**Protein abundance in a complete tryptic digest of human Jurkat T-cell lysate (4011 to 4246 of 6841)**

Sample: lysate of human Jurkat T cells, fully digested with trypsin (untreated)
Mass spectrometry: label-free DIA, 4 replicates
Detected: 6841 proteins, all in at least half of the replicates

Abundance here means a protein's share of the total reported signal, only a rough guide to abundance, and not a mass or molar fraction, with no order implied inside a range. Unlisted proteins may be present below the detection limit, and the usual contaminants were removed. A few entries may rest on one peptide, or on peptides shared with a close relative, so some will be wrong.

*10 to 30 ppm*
AASS [Q9UDR5]
ABTB3 [A6QL63]
ACBD7 [Q8N6N7]
ADGRE5 [P48960]
AFDN [P55196]
AIF1L [Q9BQI0]
AKAP13 [Q12802]
AKAP9 [Q99996]
AKR1B10 [O60218]
ALG5 [Q9Y673]
ANAPC5 [Q9UJX4]
APAF1 [O14727]
ARFGEF2 [Q9Y6D5]
ARID1B [Q8NFD5]
ARL6IP1 [Q15041]
ARMC10 [Q8N2F6]
ATG101 [Q9BSB4]
ATP11C [Q8NB49]
ATP1A3 [P13637]
AURKA [O14965]
BAG1 [Q99933]
BCL7C [Q8WUZ0]
BDH1 [Q02338]
BMP2K [Q9NSY1]
BOD1 [Q96IK1]
BORCS6 [Q96GS4]
BORCS7 [Q96B45]
BRD7 [Q9NPI1]
BST2 [Q10589]
BUD23 [O43709]
CARNMT1 [Q8N4J0]
CCNB1 [P14635]
CD48 [P09326]
CDC37L1 [Q7L3B6]
CDK12 [Q9NYV4]
CDK18 [Q07002]
CDKN1B [P46527]
CDKN2D [P55273]
CEPT1 [Q9Y6K0]
CFL2 [Q9Y281]
CHD1 [O14646]
CISD1 [Q9NZ45]
CLPX [O76031]
COG3 [Q96JB2]
COQ8A [Q8NI60]
CPSF4 [O95639]
CRIPT [Q9P021]
CTU1 [Q7Z7A3]
CTU2 [Q2VPK5]
DAD1 [P61803]
DAP [P51397]
DCP2 [Q8IU60]
DDX10 [Q13206]
DDX11L8/DDX11 [A8MPP1]
DENND1C [Q8IV53]
DOCK11 [Q5JSL3]
DTD2 [Q96FN9]
DUS2 [Q9NX74]
ELMOD2 [Q8IZ81]
ELOA [Q14241]
ELP6 [Q0PNE2]
EMD [P50402]
ENDOD1 [O94919]
ENPP4 [Q9Y6X5]
FAHD2B [Q6P2I3]
FAM111A [Q96PZ2]
FBXO45 [P0C2W1]
FBXW9 [Q5XUX1]
FCHSD2 [O94868]
FHL3 [Q13643]
FIG4 [Q92562]
FKBP14 [Q9NWM8]
FMR1 [Q06787]
GABARAPL1 [Q9H0R8]
GALT [P07902]
GCC1 [Q96CN9]
GIMAP4 [Q9NUV9]
GPATCH8 [Q9UKJ3]
GRK6 [P43250]
HACE1 [Q8IYU2]
HIGD1A [Q9Y241]
HMG20A [Q9NP66]
HMGCL [P35914]
HMGN5 [P82970]
ISCU [Q9H1K1]
ITGAL [P20701]
KCTD15 [Q96SI1]
KCTD9 [Q7L273]
KDM5C [P41229]
KIAA1143 [Q96AT1]
KIF13B [Q9NQT8]
KPTN [Q9Y664]
LAIR1 [Q6GTX8]
LMO7 [Q8WWI1]
LTV1 [Q96GA3]
MADD [Q8WXG6]
MANBA [O00462]
MCAT [Q8IVS2]
MCFD2 [Q8NI22]
MEAF6 [Q9HAF1]
MED8 [Q96G25]
MEF2D [Q14814]
METAP2 [P50579]
Mgu [P10746]
MIOS [Q9NXC5]
MIPEP [Q99797]
MLLT1 [Q03111]
MON2 [Q7Z3U7]
MRPL10 [Q7Z7H8]
MRPL15 [Q9P015]
MRPL24 [Q96A35]
MRPL52 [Q86TS9]
MRTFB [Q9ULH7]
MT-ND2 [P03891]
MTCH2 [Q9Y6C9]
MTMR1 [Q13613]
MTPAP [Q9NVV4]
MYO9B [Q13459]
NAA40 [Q86UY6]
NABP2 [Q9BQ15]
NDOR1 [Q9UHB4]
NDUFA6 [P56556]
NDUFAF7 [Q7L592]
NES [P48681]
NF1 [P21359]
NFU1 [Q9UMS0]
NKIRAS2 [Q9NYR9]
NME4 [O00746]
NOMO2 [Q5JPE7]
NRDE2 [Q9H7Z3]
NUBPL [Q8TB37]
NUMBL [Q9Y6R0]
OCIAD1 [Q9NX40]
ORC6 [Q9Y5N6]
OSBPL10 [Q9BXB5]
OSBPL3 [Q9H4L5]
OSBPL8 [Q9BZF1]
OXSM [Q9NWU1]
PARP9 [Q8IXQ6]
PARVG [Q9HBI0]
PASK [Q96RG2]
PCYOX1 [Q9UHG3]
PDHX [O00330]
PGGHG [Q32M88]
PHRF1 [Q9P1Y6]
PIGU [Q9H490]
PIK3CB [P42338]
PIK3CD [O00329]
PNISR [Q8TF01]
POLR3B [Q9NW08]
POU2F1 [P14859]
PRMT7 [Q9NVM4]
PRMT9 [Q6P2P2]
PRNP [P04156]
PRPF18 [Q99633]
PRRC2B [Q5JSZ5]
PTK2 [Q05397]
PYCR1 [P32322]
PYROXD1 [Q8WU10]
R3HCC1 [Q9Y3T6]
RAB23 [Q9ULC3]
RAB2B [Q8WUD1]
RAB3D [O95716]
RABEP2 [Q9H5N1]
RACGAP1 [Q9H0H5]
RAMAC [Q9BTL3]
RANBP10 [Q6VN20]
RAPGEF1 [Q13905]
RFTN1 [Q14699]
RFX1 [P22670]
RFX5 [P48382]
RIOX2 [Q8IUF8]
RNASEL [Q05823]
RNF7 [Q9UBF6]
RRAS2 [P62070]
RRP8 [O43159]
SACS [Q9NZJ4]
SAP30 [O75446]
SCAF11 [Q99590]
SCARB2 [Q14108]
SDCBP [O00560]
SESN2 [P58004]
SETD2 [Q9BYW2]
SETDB1 [Q15047]
SHCBP1 [Q8NEM2]
SKP2 [Q13309]
SLC44A1 [Q8WWI5]
SLC44A2 [Q8IWA5]
SMAP1 [Q8IYB5]
SMYD2 [Q9NRG4]
SNTB1 [Q13884]
SPRYD4 [Q8WW59]
SPTB [P11277]
SS18 [Q15532]
STX5 [Q13190]
TAF12 [Q16514]
TARS3 [A2RTX5]
THEM6 [Q8WUY1]
THG1L [Q9NWX6]
THNSL1 [Q8IYQ7]
TJAP1 [Q5JTD0]
TLE4 [Q04727]
TM9SF2 [Q99805]
TMEM179B [Q7Z7N9]
TPX2 [Q9ULW0]
TRAPPC6A [O75865]
TRAPPC8 [Q9Y2L5]
TRAPPC9 [Q96Q05]
TRIAP1 [O43715]
TRMT11 [Q7Z4G4]
TRMT13 [Q9NUP7]
TSEN2 [Q8NCE0]
TUT1 [Q9H6E5]
TWF1 [Q12792]
TYW3 [Q6IPR3]
ULK3 [Q6PHR2]
UQCRB [P14927]
URB2 [Q14146]
UTP23 [Q9BRU9]
VAMP5 [O95183]
VHL [P40337]
WDR89 [Q96FK6]
WRN [Q14191]
XPO6 [Q96QU8]
YOD1 [Q5VVQ6]
YPEL5 [P62699]
ZBED3 [Q96IU2]
ZBTB8OS [Q8IWT0]
ZC3H7B [Q9UGR2]
ZMAT2 [Q96NC0]
ZMYND8 [Q9ULU4]
ZNF428 [Q96B54]
ZNF609 [O15014]
ZNF618 [Q5T7W0]
ZNF830 [Q96NB3]
ZNRF2 [Q8NHG8]